== Glycine max Insulin-degrading enzyme-like 1, peroxisomal (LOC100804856) [K7KEW2] ==

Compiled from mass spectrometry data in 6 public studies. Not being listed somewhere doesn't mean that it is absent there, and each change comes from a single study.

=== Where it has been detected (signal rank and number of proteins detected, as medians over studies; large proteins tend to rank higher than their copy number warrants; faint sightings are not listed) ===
- root  rank 750 of 5500 (1 study)
- leaf  rank 1600 of 4500 (2 studies, 1100 to 2200)
- radicle  rank 1600 of 3100 (1 study)
- seed  rank 1800 of 3500 (1 study)
- alternative protein food  rank 2800 of 4300 (1 study)